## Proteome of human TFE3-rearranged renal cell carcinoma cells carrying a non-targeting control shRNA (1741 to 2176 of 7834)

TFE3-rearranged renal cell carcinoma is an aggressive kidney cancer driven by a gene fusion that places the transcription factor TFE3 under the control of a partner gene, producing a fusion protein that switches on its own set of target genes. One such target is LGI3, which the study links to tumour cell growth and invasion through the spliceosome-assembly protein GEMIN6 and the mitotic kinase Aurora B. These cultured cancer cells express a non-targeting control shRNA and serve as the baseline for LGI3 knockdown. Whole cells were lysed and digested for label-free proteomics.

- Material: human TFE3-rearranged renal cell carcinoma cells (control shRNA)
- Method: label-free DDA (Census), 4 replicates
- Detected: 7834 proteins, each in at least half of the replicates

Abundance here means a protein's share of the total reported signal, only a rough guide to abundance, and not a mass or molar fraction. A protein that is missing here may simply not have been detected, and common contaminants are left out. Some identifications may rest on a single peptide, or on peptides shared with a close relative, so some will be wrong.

Rank	Gene name	Description	Abundance (ppm)	Found in
1741	MMUT	Methylmalonyl-CoA mutase, mitochondrial	120	4/4
1742	TMED2	Transmembrane emp24 domain-containing protein 2	120	4/4
1743	SYMPK	Symplekin	120	4/4
1744	PELP1	Proline-, glutamic acid- and leucine-rich protein 1	120	4/4
1745	NEXN	Nexilin	120	4/4
1746	ERGIC3	Endoplasmic reticulum-Golgi intermediate compartment protein 3	120	4/4
1747	HACD3	Very-long-chain (3R)-3-hydroxyacyl-CoA dehydratase 3	120	4/4
1748	RAD23A	UV excision repair protein RAD23 homolog A	120	4/4
1749	TMED7	Transmembrane emp24 domain-containing protein 7	120	4/4
1750	MPDZ	Multiple PDZ domain protein	120	4/4
1751	KIF2A	Kinesin-like protein KIF2A	120	4/4
1752	SEC24C	Protein transport protein Sec24C	120	4/4
1753	CDV3	Protein CDV3 homolog	120	4/4
1754	SLC6A15	Sodium-dependent neutral amino acid transporter B(0)AT2	120	4/4
1755	TAF1	Transcription initiation factor TFIID subunit 1	120	4/4
1756	TXNRD1	Thioredoxin reductase 1, cytoplasmic	120	4/4
1757	USP8	Ubiquitin carboxyl-terminal hydrolase 8	120	4/4
1758	UNC45A	Protein unc-45 homolog A	120	4/4
1759	MT-ATP8	ATP synthase F(0) complex subunit 8	120	4/4
1760	HMGB1P1	High mobility group protein B1-like 1	120	4/4
1761	TRIM25	E3 ubiquitin/ISG15 ligase TRIM25	120	4/4
1762	NUFIP2	FMR1-interacting protein NUFIP2	120	4/4
1763	CTPS1	CTP synthase 1	120	4/4
1764	SLC25A1	Tricarboxylate transport protein, mitochondrial	120	4/4
1765	DHX29	ATP-dependent RNA helicase DHX29	120	4/4
1766	PRKCA	Protein kinase C alpha type	120	4/4
1767	TAP1	Antigen peptide transporter 1	120	4/4
1768	NCAPD2	Condensin complex subunit 1	120	4/4
1769	GNL3	Guanine nucleotide-binding protein-like 3	120	4/4
1770	DBNL	Drebrin-like protein	120	4/4
1771	ERMP1	Endoplasmic reticulum metallopeptidase 1	120	4/4
1772	PGK2	Phosphoglycerate kinase 2	120	4/4
1773	MIDEAS	Mitotic deacetylase-associated SANT domain protein	120	4/4
1774	NUP50	Nuclear pore complex protein Nup50	120	4/4
1775	FLII	Protein flightless-1 homolog	120	4/4
1776	PDLIM1	PDZ and LIM domain protein 1	120	4/4
1777	EEF1B2	Elongation factor 1-beta	120	4/4
1778	TMEM33	Transmembrane protein 33	120	4/4
1779	SCARB1	Scavenger receptor class B member 1	120	4/4
1780	RRAS2	Ras-related protein R-Ras2	120	4/4
1781	MAPRE1	Microtubule-associated protein RP/EB family member 1	120	4/4
1782	MINK1	Misshapen-like kinase 1	120	4/4
1783	MAP7	Ensconsin	120	4/4
1784	MAN2A1	Alpha-mannosidase 2	120	4/4
1785	AKAP1	A-kinase anchor protein 1, mitochondrial	120	4/4
1786	CCPG1	Cell cycle progression protein 1	120	4/4
1787	TRPM7	Transient receptor potential cation channel subfamily M member 7	120	4/4
1788	KNL1	Outer kinetochore KNL1 complex subunit KNL1	120	4/4
1789	RAB34	Ras-related protein Rab-34	120	4/4
1790	CCDC88A	Girdin	120	4/4
1791	SF3B5	Splicing factor 3B subunit 5	120	4/4
1792	IDH3B	Isocitrate dehydrogenase [NAD] subunit beta, mitochondrial	120	4/4
1793	PTCD3	Small ribosomal subunit protein mS39	120	4/4
1794	ECI1	Enoyl-CoA delta isomerase 1, mitochondrial	120	4/4
1795	PPP1CB	Serine/threonine-protein phosphatase PP1-beta catalytic subunit	120	4/4
1796	ATP5ME	ATP synthase F(0) complex subunit e, mitochondrial	120	4/4
1797	RAB3GAP2	Rab3 GTPase-activating protein non-catalytic subunit	120	4/4
1798	THOC1	THO complex subunit 1	120	4/4
1799	RREB1	Ras-responsive element-binding protein 1	120	4/4
1800	JAK1	Tyrosine-protein kinase JAK1	120	4/4
1801	FHL2	Four and a half LIM domains protein 2	120	4/4
1802	NUP85	Nuclear pore complex protein Nup85	120	4/4
1803	EHBP1L1	EH domain-binding protein 1-like protein 1	120	4/4
1804	ITGA5	Integrin alpha-5	120	4/4
1805	ACTR1A	Alpha-centractin	120	4/4
1806	MRPL1	Large ribosomal subunit protein uL1m	120	4/4
1807	SURF6	Surfeit locus protein 6	120	4/4
1808	DNAJC8	DnaJ homolog subfamily C member 8	120	4/4
1809	ACO1	Cytoplasmic aconitate hydratase	120	4/4
1810	GALNT7	N-acetylgalactosaminyltransferase 7	120	4/4
1811	GRHPR	Glyoxylate reductase/hydroxypyruvate reductase	120	4/4
1812	SLC30A7	Zinc transporter 7	120	4/4
1813	BICC1	Protein bicaudal C homolog 1	120	4/4
1814	GNS	N-acetylglucosamine-6-sulfatase	120	4/4
1815	TBL3	Transducin beta-like protein 3	120	4/4
1816	CARS1	Cysteine--tRNA ligase, cytoplasmic	120	4/4
1817	NDUFA7	NADH dehydrogenase [ubiquinone] 1 alpha subcomplex subunit 7	120	4/4
1818	GNAS	Guanine nucleotide-binding protein G(s) subunit alpha isoforms XLas	120	4/4
1819	RAB18	Ras-related protein Rab-18	120	4/4
1820	RAB5B	Ras-related protein Rab-5B	120	4/4
1821	PTPRM	Receptor-type tyrosine-protein phosphatase mu	120	4/4
1822	NBN	Nibrin	120	4/4
1823	MELTF	Melanotransferrin	120	4/4
1824	CLPP	ATP-dependent Clp protease proteolytic subunit, mitochondrial	120	4/4
1825	PDE4DIP	Myomegalin	120	4/4
1826	DDX19A	ATP-dependent RNA helicase DDX19A	120	4/4
1827	LUC7L	Putative RNA-binding protein Luc7-like 1	120	4/4
1828	VPS26A	Vacuolar protein sorting-associated protein 26A	120	4/4
1829	CMAS	N-acylneuraminate cytidylyltransferase	120	4/4
1830	ABHD12	Lysophosphatidylserine lipase ABHD12	120	4/4
1831	VLDLR	Very low-density lipoprotein receptor	120	4/4
1832	TOMM22	Mitochondrial import receptor subunit TOM22 homolog	120	4/4
1833	AK3	GTP:AMP phosphotransferase AK3, mitochondrial	120	4/4
1834	TMED4	Transmembrane emp24 domain-containing protein 4	120	4/4
1835	USP47	Ubiquitin carboxyl-terminal hydrolase 47	120	4/4
1836	FARSA	Phenylalanine--tRNA ligase alpha subunit	120	4/4
1837	CREBBP	CREB-binding protein	120	4/4
1838	LTA4H	Leukotriene A-4 hydrolase	120	4/4
1839	SRBD1	S1 RNA-binding domain-containing protein 1	120	4/4
1840	GPX1	Glutathione peroxidase 1	120	4/4
1841	DPM1	Dolichol-phosphate mannosyltransferase subunit 1	120	4/4
1842	NAA15	N-alpha-acetyltransferase 15, NatA auxiliary subunit	120	4/4
1843	TIMM13	Mitochondrial import inner membrane translocase subunit Tim13	120	4/4
1844	PDAP1	28 kDa heat- and acid-stable phosphoprotein	120	4/4
1845	MAN1B1	Endoplasmic reticulum mannosyl-oligosaccharide 1,2-alpha-mannosidase	120	4/4
1846	U2AF1	Splicing factor U2AF 35 kDa subunit	120	4/4
1847	CEP131	Centrosomal protein of 131 kDa	120	4/4
1848	CRNKL1	Crooked neck-like protein 1	120	4/4
1849	MITF	Microphthalmia-associated transcription factor	120	4/4
1850	POGLUT2	Protein O-glucosyltransferase 2	120	4/4
1851	DIAPH3	Protein diaphanous homolog 3	120	4/4
1852	SMG7	Nonsense-mediated mRNA decay factor SMG7	120	4/4
1853	MYH13	Myosin-13	110	4/4
1854	MESD	LRP chaperone MESD	110	4/4
1855	PSMB6	Proteasome subunit beta type-6	110	4/4
1856	MYO9B	Unconventional myosin-IXb	110	4/4
1857	MICU2	Calcium uptake protein 2, mitochondrial	110	4/4
1858	SH3KBP1	SH3 domain-containing kinase-binding protein 1	110	4/4
1859	GNE	Bifunctional UDP-N-acetylglucosamine 2-epimerase/N-acetylmannosamine kinase	110	4/4
1860	GSS	Glutathione synthetase	110	4/4
1861	TOP1MT	DNA topoisomerase I, mitochondrial	110	4/4
1862	RAB12	Ras-related protein Rab-12	110	4/4
1863	GSR	Glutathione reductase, mitochondrial	110	4/4
1864	MRPL11	Large ribosomal subunit protein uL11m	110	4/4
1865	KRR1	KRR1 small subunit processome component homolog	110	4/4
1866	TMOD3	Tropomodulin-3	110	4/4
1867	TMSB10	Thymosin beta-10	110	3/4
1868	LTV1	Protein LTV1 homolog	110	4/4
1869	HELLS	Lymphoid-specific helicase	110	4/4
1870	MRPS18B	Small ribosomal subunit protein mS40	110	4/4
1871	CWC22	Pre-mRNA-splicing factor CWC22 homolog	110	4/4
1872	EPS8L2	Epidermal growth factor receptor kinase substrate 8-like protein 2	110	4/4
1873	PSMD4	26S proteasome non-ATPase regulatory subunit 4	110	4/4
1874	NOL8	Nucleolar protein 8	110	4/4
1875	CUL3	Cullin-3	110	4/4
1876	ARF5	ADP-ribosylation factor 5	110	4/4
1877	UGDH	UDP-glucose 6-dehydrogenase	110	4/4
1878	PDIA5	Protein disulfide-isomerase A5	110	4/4
1879	MYEF2	Myelin expression factor 2	110	4/4
1880	MAPKAPK3	MAP kinase-activated protein kinase 3	110	4/4
1881	PKN2	Serine/threonine-protein kinase N2	110	4/4
1882	NFX1	Transcriptional repressor NF-X1	110	4/4
1883	GYS1	Glycogen [starch] synthase, muscle	110	4/4
1884	DAAM1	Disheveled-associated activator of morphogenesis 1	110	4/4
1885	ANLN	Anillin	110	4/4
1886	S100A13	Protein S100-A13	110	4/4
1887	UTP14A	U3 small nucleolar RNA-associated protein 14 homolog A	110	4/4
1888	FARSB	Phenylalanine--tRNA ligase beta subunit	110	4/4
1889	CDS2	Phosphatidate cytidylyltransferase 2	110	4/4
1890	MMP14	Matrix metalloproteinase-14	110	4/4
1891	AKAP8	A-kinase anchor protein 8	110	4/4
1892	RALYL	RNA-binding Raly-like protein	110	4/4
1893	PRPF4	U4/U6 small nuclear ribonucleoprotein Prp4	110	4/4
1894	HERC2	E3 ubiquitin-protein ligase HERC2	110	4/4
1895	CPT2	Carnitine O-palmitoyltransferase 2, mitochondrial	110	4/4
1896	KHDRBS3	KH domain-containing, RNA-binding, signal transduction-associated protein 3	110	3/4
1897	NEK9	Serine/threonine-protein kinase Nek9	110	4/4
1898	PGD	6-phosphogluconate dehydrogenase, decarboxylating	110	4/4
1899	NOP10	H/ACA ribonucleoprotein complex subunit 3	110	4/4
1900	RBM8A	RNA-binding protein 8A	110	4/4
1901	DSC2	Desmocollin-2	110	4/4
1902	MYO1E	Unconventional myosin-Ie	110	4/4
1903	RNPEP	Aminopeptidase B	110	4/4
1904	TACC3	Transforming acidic coiled-coil-containing protein 3	110	4/4
1905	ZNF608	Zinc finger protein 608	110	3/4
1906	SAE1	SUMO-activating enzyme subunit 1	110	4/4
1907	GSTK1	Glutathione S-transferase kappa 1	110	4/4
1908	BRD8	Bromodomain-containing protein 8	110	4/4
1909	FKBP3	Peptidyl-prolyl cis-trans isomerase FKBP3	110	4/4
1910	RAPH1	Ras-associated and pleckstrin homology domains-containing protein 1	110	4/4
1911	SLC25A22	Mitochondrial glutamate carrier 1	110	4/4
1912	INO80	Chromatin-remodeling ATPase INO80	110	4/4
1913	WTAP	Pre-mRNA-splicing regulator WTAP	110	4/4
1914	ZDHHC8	Palmitoyltransferase ZDHHC8	110	4/4
1915	LAMP2	Lysosome-associated membrane glycoprotein 2	110	4/4
1916	PLXNA3	Plexin-A3	110	4/4
1917	SRCAP	Helicase SRCAP	110	4/4
1918	CDK1	Cyclin-dependent kinase 1	110	4/4
1919	WWP2	NEDD4-like E3 ubiquitin-protein ligase WWP2	110	4/4
1920	CDC42BPB	Serine/threonine-protein kinase MRCK beta	110	4/4
1921	PAF1	RNA polymerase II-associated factor 1 homolog	110	4/4
1922	RPS6KA1	Ribosomal protein S6 kinase alpha-1	110	4/4
1923	DLGAP5	Disks large-associated protein 5	110	4/4
1924	AASS	Alpha-aminoadipic semialdehyde synthase, mitochondrial	110	4/4
1925	WASHC4	WASH complex subunit 4	110	4/4
1926	CDK12	Cyclin-dependent kinase 12	110	4/4
1927	ARMC8	Armadillo repeat-containing protein 8	110	4/4
1928	SEC23IP	SEC23-interacting protein	110	4/4
1929	PLD1	Phospholipase D1	110	4/4
1930	GPNMB	Transmembrane glycoprotein NMB	110	4/4
1931	SCAF11	Protein SCAF11	110	4/4
1932	CUL1	Cullin-1	110	4/4
1933	MTHFD1L	Monofunctional C1-tetrahydrofolate synthase, mitochondrial	110	4/4
1934	SLC12A4	Solute carrier family 12 member 4	110	4/4
1935	ATP5F1EP2	ATP synthase subunit epsilon-like protein, mitochondrial	110	4/4
1936	NOP14	Nucleolar protein 14	110	4/4
1937	DPYSL2	Dihydropyrimidinase-related protein 2	110	4/4
1938	NAPA	Alpha-soluble NSF attachment protein	110	4/4
1939	HLA-F	HLA class I histocompatibility antigen, alpha chain F	110	4/4
1940	GAPVD1	GTPase-activating protein and VPS9 domain-containing protein 1	110	4/4
1941	FAM136A	Protein FAM136A	110	4/4
1942	NIFK	MKI67 FHA domain-interacting nucleolar phosphoprotein	110	4/4
1943	RPS6KA3	Ribosomal protein S6 kinase alpha-3	110	4/4
1944	IGF1R	Insulin-like growth factor 1 receptor	110	4/4
1945	PAK1	Serine/threonine-protein kinase PAK 1	110	4/4
1946	PEX14	Peroxisomal membrane protein PEX14	110	4/4
1947	BZW1	eIF5-mimic protein 2	110	4/4
1948	SMC6	Structural maintenance of chromosomes protein 6	110	4/4
1949	SCAF1	Splicing factor, arginine/serine-rich 19	110	4/4
1950	RFC5	Replication factor C subunit 5	110	4/4
1951	LARP4B	La-related protein 4B	110	4/4
1952	KIF13A	Kinesin-like protein KIF13A	110	4/4
1953	PEPD	Xaa-Pro dipeptidase	110	4/4
1954	PTPRF	Receptor-type tyrosine-protein phosphatase F	110	4/4
1955	DDX24	ATP-dependent RNA helicase DDX24	110	4/4
1956	RAB21	Ras-related protein Rab-21	110	4/4
1957	NIPSNAP2	Protein NipSnap homolog 2	110	4/4
1958	ZNF609	Zinc finger protein 609	110	4/4
1959	HECTD4	Probable E3 ubiquitin-protein ligase HECTD4	110	4/4
1960	EIF3F	Eukaryotic translation initiation factor 3 subunit F	110	4/4
1961	HARS1	Histidine--tRNA ligase, cytoplasmic	110	4/4
1962	TUBB1	Tubulin beta-1 chain	110	4/4
1963	NSDHL	Sterol-4-alpha-carboxylate 3-dehydrogenase, decarboxylating	110	4/4
1964	BIN1	Myc box-dependent-interacting protein 1	110	4/4
1965	CLASP2	CLIP-associating protein 2	110	4/4
1966	TMEM43	Transmembrane protein 43	110	4/4
1967	NDUFA8	NADH dehydrogenase [ubiquinone] 1 alpha subcomplex subunit 8	110	4/4
1968	SLC25A12	Electrogenic aspartate/glutamate antiporter SLC25A12, mitochondrial	110	4/4
1969	IDE	Insulin-degrading enzyme	110	4/4
1970	DARS2	Aspartate--tRNA ligase, mitochondrial	110	4/4
1971	CEBPZ	CCAAT/enhancer-binding protein zeta	110	4/4
1972	ABHD10	Palmitoyl-protein thioesterase ABHD10, mitochondrial	110	4/4
1973	PGM2	Phosphopentomutase	110	4/4
1974	GNA14	Guanine nucleotide-binding protein subunit alpha-14	110	4/4
1975	WDR36	WD repeat-containing protein 36	110	4/4
1976	GFPT1	Glutamine--fructose-6-phosphate aminotransferase [isomerizing] 1	110	4/4
1977	SLC39A10	Zinc transporter ZIP10	110	4/4
1978	ZCCHC8	Zinc finger CCHC domain-containing protein 8	110	4/4
1979	KIF4A	Chromosome-associated kinesin KIF4A	110	4/4
1980	PLEKHA6	Pleckstrin homology domain-containing family A member 6	100	4/4
1981	RABEP1	Rab GTPase-binding effector protein 1	100	4/4
1982	PLRG1	Pleiotropic regulator 1	100	4/4
1983	SEC31A	Protein transport protein Sec31A	100	4/4
1984	PSAT1	Phosphoserine aminotransferase	100	4/4
1985	STXBP3	Syntaxin-binding protein 3	100	4/4
1986	DPM3	Dolichol-phosphate mannosyltransferase subunit 3	100	4/4
1987	PAK2	Serine/threonine-protein kinase PAK 2	100	4/4
1988	STAG1	Cohesin subunit SA-1	100	4/4
1989	NDUFA2	NADH dehydrogenase [ubiquinone] 1 alpha subcomplex subunit 2	100	4/4
1990	NKRF	NF-kappa-B-repressing factor	100	4/4
1991	ZFC3H1	Zinc finger C3H1 domain-containing protein	100	4/4
1992	PSMB2	Proteasome subunit beta type-2	100	4/4
1993	HTATSF1	17S U2 SnRNP complex component HTATSF1	100	4/4
1994	DHODH	Dihydroorotate dehydrogenase (quinone), mitochondrial	100	4/4
1995	RAB43	Ras-related protein Rab-43	100	4/4
1996	CASK	Peripheral plasma membrane protein CASK	100	4/4
1997	ARPC2	Actin-related protein 2/3 complex subunit 2	100	4/4
1998	EPB41L3	Band 4.1-like protein 3	100	4/4
1999	DNM1	Dynamin-1	100	4/4
2000	PAFAH1B1	Platelet-activating factor acetylhydrolase IB subunit beta	100	4/4
2001	ATP6V1C1	V-type proton ATPase subunit C 1	100	4/4
2002	CRTAP	Cartilage-associated protein	100	4/4
2003	LAS1L	Ribosomal biogenesis protein LAS1L	100	4/4
2004	BAZ1A	Bromodomain adjacent to zinc finger domain protein 1A	100	4/4
2005	RBM33	RNA-binding protein 33	100	4/4
2006	PPP1R18	Phostensin	100	4/4
2007	AHSA1	Activator of 90 kDa heat shock protein ATPase homolog 1	100	4/4
2008	KATNAL1	Katanin p60 ATPase-containing subunit A-like 1	100	4/4
2009	DTD1	D-aminoacyl-tRNA deacylase 1	100	4/4
2010	PNPLA8	Calcium-independent phospholipase A2-gamma	100	4/4
2011	HABP4	Intracellular hyaluronan-binding protein 4	100	4/4
2012	NDC1	Nucleoporin NDC1	100	4/4
2013	TDRP	Testis development-related protein	100	4/4
2014	PRKAR1A	cAMP-dependent protein kinase type I-alpha regulatory subunit	100	4/4
2015	PKP4	Plakophilin-4	100	4/4
2016	PHLDB1	Pleckstrin homology-like domain family B member 1	100	4/4
2017	RPS17	Small ribosomal subunit protein eS17	100	4/4
2018	PLCG1	1-phosphatidylinositol 4,5-bisphosphate phosphodiesterase gamma-1	100	4/4
2019	RSRC2	Arginine/serine-rich coiled-coil protein 2	100	4/4
2020	ZNF106	Zinc finger protein 106	100	4/4
2021	SCYL1	N-terminal kinase-like protein	100	4/4
2022	ALDH2	Aldehyde dehydrogenase, mitochondrial	100	4/4
2023	CPSF6	Cleavage and polyadenylation specificity factor subunit 6	100	4/4
2024	DYNLL1	Dynein light chain 1, cytoplasmic	100	4/4
2025	EP300	Histone acetyltransferase p300	100	4/4
2026	PTPN11	Tyrosine-protein phosphatase non-receptor type 11	100	4/4
2027	ZMYND11	Zinc finger MYND domain-containing protein 11	100	4/4
2028	ACSS3	Acyl-CoA synthetase short-chain family member 3, mitochondrial	100	4/4
2029	MRE11	Double-strand break repair protein MRE11	100	4/4
2030	LAMB2	Laminin subunit beta-2	100	4/4
2031	NBEAL1	Neurobeachin-like protein 1	100	4/4
2032	SIRPA	Tyrosine-protein phosphatase non-receptor type substrate 1	100	4/4
2033	WDFY1	WD repeat and FYVE domain-containing protein 1	100	4/4
2034	GGH	Gamma-glutamyl hydrolase	100	4/4
2035	LY75	Lymphocyte antigen 75	100	4/4
2036	RASA1	Ras GTPase-activating protein 1	100	4/4
2037	SLC15A4	Solute carrier family 15 member 4	100	4/4
2038	TM9SF4	Transmembrane 9 superfamily member 4	100	4/4
2039	POLG	DNA polymerase subunit gamma-1	100	4/4
2040	MRPL38	Large ribosomal subunit protein mL38	100	4/4
2041	KDM2A	Lysine-specific demethylase 2A	100	4/4
2042	PPP1CA	Serine/threonine-protein phosphatase PP1-alpha catalytic subunit	100	4/4
2043	TRIOBP	TRIO and F-actin-binding protein	100	4/4
2044	MRPS23	Small ribosomal subunit protein mS23	100	4/4
2045	TMCC3	Transmembrane and coiled-coil domain protein 3	100	4/4
2046	EPS8	Epidermal growth factor receptor kinase substrate 8	100	4/4
2047	STXBP2	Syntaxin-binding protein 2	100	4/4
2048	ZMYM2	Zinc finger MYM-type protein 2	100	4/4
2049	ABCB4	Phosphatidylcholine translocator ABCB4	100	4/4
2050	IDH1	Isocitrate dehydrogenase [NADP] cytoplasmic	100	4/4
2051	UQCRH	Cytochrome b-c1 complex subunit 6, mitochondrial	100	4/4
2052	KIF20B	Kinesin-like protein KIF20B	100	4/4
2053	BAIAP2	BAR/IMD domain-containing adapter protein 2	100	4/4
2054	TTF1	Transcription termination factor 1	100	4/4
2055	EHD1	EH domain-containing protein 1	100	4/4
2056	CLCN7	H(+)/Cl(-) exchange transporter 7	100	4/4
2057	SRPK1	SRSF protein kinase 1	100	4/4
2058	KPNA1	Importin subunit alpha-5	100	4/4
2059	XAB2	Pre-mRNA-splicing factor SYF1	100	4/4
2060	GHDC	GH3 domain-containing protein	100	4/4
2061	FKBP8	Peptidyl-prolyl cis-trans isomerase FKBP8	100	4/4
2062	MRM3	rRNA methyltransferase 3, mitochondrial	100	4/4
2063	PKD2	Polycystin-2	100	4/4
2064	DNAH9	Dynein axonemal heavy chain 9	100	4/4
2065	ZZEF1	Zinc finger ZZ-type and EF-hand domain-containing protein 1	100	4/4
2066	UBA6	Ubiquitin-like modifier-activating enzyme 6	100	4/4
2067	IWS1	Protein IWS1 homolog	100	4/4
2068	NAPG	Gamma-soluble NSF attachment protein	100	4/4
2069	CLCC1	Chloride channel CLIC-like protein 1	100	4/4
2070	CNN1	Calponin-1	100	4/4
2071	INPP5A	Inositol polyphosphate-5-phosphatase A	100	4/4
2072	CCDC9	Coiled-coil domain-containing protein 9	100	4/4
2073	TOMM34	Mitochondrial import receptor subunit TOM34	100	4/4
2074	ARHGEF1	Rho guanine nucleotide exchange factor 1	100	4/4
2075	MAGED2	Melanoma-associated antigen D2	100	4/4
2076	SRSF10	Serine/arginine-rich splicing factor 10	100	4/4
2077	CSRP2	Cysteine and glycine-rich protein 2	99	4/4
2078	CMPK1	UMP-CMP kinase	99	4/4
2079	MRPS15	Small ribosomal subunit protein uS15m	99	4/4
2080	ZFYVE16	Zinc finger FYVE domain-containing protein 16	99	4/4
2081	LGMN	Legumain	99	4/4
2082	VAMP7	Vesicle-associated membrane protein 7	99	4/4
2083	CDK11B	Cyclin-dependent kinase 11B	99	4/4
2084	PRC1	Protein regulator of cytokinesis 1	99	4/4
2085	TSFM	Elongation factor Ts, mitochondrial	99	4/4
2086	ELOB	Elongin-B	99	4/4
2087	MTO1	5-taurinomethyluridine-[tRNA] synthase subunit MTO1, mitochondrial	99	4/4
2088	SLC33A1	Acetyl-coenzyme A transporter 1	99	4/4
2089	GRPEL1	GrpE protein homolog 1, mitochondrial	99	4/4
2090	MET	Hepatocyte growth factor receptor	99	4/4
2091	YTHDC2	3'-5' RNA helicase YTHDC2	99	4/4
2092	BAG6	Large proline-rich protein BAG6	99	4/4
2093	FKBP5	Peptidyl-prolyl cis-trans isomerase FKBP5	99	4/4
2094	ACSL5	Long-chain-fatty-acid--CoA ligase 5	99	4/4
2095	CILP	Cartilage intermediate layer protein 1	99	4/4
2096	IPO8	Importin-8	99	4/4
2097	FEN1	Flap endonuclease 1	99	4/4
2098	RTRAF	RNA transcription, translation and transport factor protein	98	4/4
2099	RAB30	Ras-related protein Rab-30	98	4/4
2100	KIF23	Kinesin-like protein KIF23	98	4/4
2101	RTN3	Reticulon-3	98	4/4
2102	XIRP2	Xin actin-binding repeat-containing protein 2	98	4/4
2103	KLC1	Kinesin light chain 1	98	4/4
2104	MTOR	Serine/threonine-protein kinase mTOR	98	4/4
2105	NUCB1	Nucleobindin-1	98	4/4
2106	TNFAIP2	Tumor necrosis factor alpha-induced protein 2	98	4/4
2107	PPID	Peptidyl-prolyl cis-trans isomerase D	98	4/4
2108	FIP1L1	Pre-mRNA 3'-end-processing factor FIP1	98	4/4
2109	RAB4B	Ras-related protein Rab-4B	98	4/4
2110	AHCYL1	S-adenosylhomocysteine hydrolase-like protein 1	98	4/4
2111	EML4	Echinoderm microtubule-associated protein-like 4	98	4/4
2112	INTS2	Integrator complex subunit 2	98	4/4
2113	TMX3	Protein disulfide-isomerase TMX3	98	4/4
2114	NUDT5	ADP-sugar pyrophosphatase	98	4/4
2115	MRPS5	Small ribosomal subunit protein uS5m	98	4/4
2116	HIP1R	Huntingtin-interacting protein 1-related protein	98	4/4
2117	WNK1	Serine/threonine-protein kinase WNK1	97	4/4
2118	PSMB7	Proteasome subunit beta type-7	97	4/4
2119	ANO6	Anoctamin-6	97	4/4
2120	PTGES2	Prostaglandin E synthase 2	97	4/4
2121	PCCB	Propionyl-CoA carboxylase beta chain, mitochondrial	97	4/4
2122	CAP2	Adenylyl cyclase-associated protein 2	97	4/4
2123	SLC38A1	Sodium-coupled neutral amino acid symporter 1	97	4/4
2124	CAPN2	Calpain-2 catalytic subunit	97	4/4
2125	APOO	MICOS complex subunit MIC26	97	4/4
2126	SEC24D	Protein transport protein Sec24D	97	4/4
2127	RARS2	Probable arginine--tRNA ligase, mitochondrial	97	4/4
2128	RPL10A	Large ribosomal subunit protein uL1	97	4/4
2129	HSP90AA4P	Putative heat shock protein HSP 90-alpha A4	97	4/4
2130	RAB4A	Ras-related protein Rab-4A	97	4/4
2131	HARS2	Histidine--tRNA ligase, mitochondrial	97	4/4
2132	DOCK4	Dedicator of cytokinesis protein 4	97	4/4
2133	PHF2	Lysine-specific demethylase PHF2	97	4/4
2134	SUGT1	Protein SGT1 homolog	97	4/4
2135	BLTP1	Bridge-like lipid transfer protein family member 1	97	4/4
2136	EHD4	EH domain-containing protein 4	97	4/4
2137	SKIC2	Superkiller complex protein 2	96	4/4
2138	INTS12	Integrator complex subunit 12	96	4/4
2139	ASH2L	Set1/Ash2 histone methyltransferase complex subunit ASH2	96	4/4
2140	PGRMC1	Membrane-associated progesterone receptor component 1	96	4/4
2141	NHP2	H/ACA ribonucleoprotein complex subunit 2	96	4/4
2142	LBR	Delta(14)-sterol reductase LBR	96	4/4
2143	LIN7C	Protein lin-7 homolog C	96	4/4
2144	EIF3I	Eukaryotic translation initiation factor 3 subunit I	96	4/4
2145	LYN	Tyrosine-protein kinase Lyn	96	4/4
2146	CTCF	Transcriptional repressor CTCF	96	4/4
2147	PRORP	Mitochondrial ribonuclease P catalytic subunit	96	4/4
2148	PRPF31	U4/U6 small nuclear ribonucleoprotein Prp31	96	4/4
2149	NSD3	Histone-lysine N-methyltransferase NSD3	96	4/4
2150	ZBED4	Zinc finger BED domain-containing protein 4	95	4/4
2151	CACTIN	Splicing factor Cactin	95	4/4
2152	BRD2	Bromodomain-containing protein 2	95	4/4
2153	GPRIN1	G protein-regulated inducer of neurite outgrowth 1	95	4/4
2154	SMC5	Structural maintenance of chromosomes protein 5	95	4/4
2155	FDPS	Farnesyl pyrophosphate synthase	95	4/4
2156	MTR	Methionine synthase	95	4/4
2157	PIGT	GPI-anchor transamidase component PIGT	95	4/4
2158	PPP2CA	Serine/threonine-protein phosphatase 2A catalytic subunit alpha isoform	95	4/4
2159	STX5	Syntaxin-5	95	4/4
2160	USP48	Ubiquitin carboxyl-terminal hydrolase 48	95	4/4
2161	INTS1	Integrator complex subunit 1	95	4/4
2162	CDK5RAP3	CDK5 regulatory subunit-associated protein 3	95	4/4
2163	RALB	Ras-related protein Ral-B	95	4/4
2164	MBNL1	Muscleblind-like protein 1	95	4/4
2165	RPL36	Large ribosomal subunit protein eL36	94	4/4
2166	SLMAP	Sarcolemmal membrane-associated protein	94	4/4
2167	PPP4R3A	Serine/threonine-protein phosphatase 4 regulatory subunit 3A	94	4/4
2168	CNBP	CCHC-type zinc finger nucleic acid binding protein	94	4/4
2169	SUCLG1	Succinate--CoA ligase [ADP/GDP-forming] subunit alpha, mitochondrial	94	4/4
2170	MRPS18A	Large ribosomal subunit protein mL66	94	4/4
2171	USP43	Ubiquitin carboxyl-terminal hydrolase 43	94	4/4
2172	PSMD14	26S proteasome non-ATPase regulatory subunit 14	94	4/4
2173	DCDC2	Doublecortin domain-containing protein 2	94	4/4
2174	PCCA	Propionyl-CoA carboxylase alpha chain, mitochondrial	94	4/4
2175	PDXDC1	Pyridoxal-dependent decarboxylase domain-containing protein 1	94	4/4
2176	TCF20	Transcription factor 20	94	4/4